**Dithiol glutaredoxin (TTR1) in Candida albicans**

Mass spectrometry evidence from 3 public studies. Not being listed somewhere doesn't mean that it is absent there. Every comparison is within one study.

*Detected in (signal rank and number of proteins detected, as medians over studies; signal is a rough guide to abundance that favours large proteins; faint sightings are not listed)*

cultured cells; no. 450 of 3800 (2 studies, 200 to 710)
bone marrow-derived macrophages (Mus musculus with Candida albicans); no. 2700 of 9300 (1 study)

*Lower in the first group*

Spider medium vs YNB minimal medium [Candida albicans SC5314 cells]: 3.9-fold (n=4)